Title: DNA repair endonuclease XPF (Ercc4) in Rattus norvegicus [D3ZT95]

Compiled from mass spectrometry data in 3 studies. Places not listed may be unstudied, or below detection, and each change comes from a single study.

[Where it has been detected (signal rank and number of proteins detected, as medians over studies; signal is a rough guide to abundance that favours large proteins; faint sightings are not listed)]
  cultured neuronal cells [no. 3400 of 6300 (1 study)]
  neurointermediate lobe of pituitary [no. 4100 of 7800 (1 study)]
  INS-1E cells [no. 5300 of 10000 (1 study)]

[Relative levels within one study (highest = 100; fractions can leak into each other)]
  fractions of INS-1E cells: nucleus 100, membranes 46, whole 33, cytoplasm 28

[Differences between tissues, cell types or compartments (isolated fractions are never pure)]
  cytoplasm vs total lysate — Rattus norvegicus INS-1E cells — 1.6× lower (n=3)
  nucleus vs total lysate — Rattus norvegicus INS-1E cells — 2.9× higher (n=3)